**Oryza sativa Phospholipase D alpha 2 (PLD2) [P93844]**

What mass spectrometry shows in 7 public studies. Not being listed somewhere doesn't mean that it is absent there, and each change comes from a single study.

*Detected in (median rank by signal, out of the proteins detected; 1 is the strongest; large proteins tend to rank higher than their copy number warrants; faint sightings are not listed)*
shoot (Oryza sativa with Rhizoctonia solani)  #410 of 4300 (1 study)
leaf  #490 of 6200 (5 studies, 400 to 1700)
shoot  #420 of 4300 (1 study)
leaf (Oryza sativa with Magnaporthe oryzae)  #340 of 2300 (1 study)
seed  #3300 of 6000 (1 study)

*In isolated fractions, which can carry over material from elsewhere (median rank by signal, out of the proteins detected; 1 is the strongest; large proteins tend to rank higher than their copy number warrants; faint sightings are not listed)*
leaf sheath, plasma membrane  #190 of 1900 (1 study)
leaf, plasma membrane  #220 of 2000 (1 study)
shoot, extracellular vesicles  #850 of 3900 (1 study)

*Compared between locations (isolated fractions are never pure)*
Oryza sativa; seed vs leaf: 2x lower (n=3)